== RGCC Regulator of cell cycle, Sus scrofa [F1RJ89] ==

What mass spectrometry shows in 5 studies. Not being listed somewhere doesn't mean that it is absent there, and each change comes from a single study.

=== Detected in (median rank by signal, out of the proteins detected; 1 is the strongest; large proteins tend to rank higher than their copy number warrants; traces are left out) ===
* lung — #1100 of 2800 (2 studies, 520 to 1600)
* lung — #1800 of 6100 (1 study)
* longissimus dorsi muscle — #3400 of 5100 (1 study)
* pancreas — #4700 of 6900 (1 study)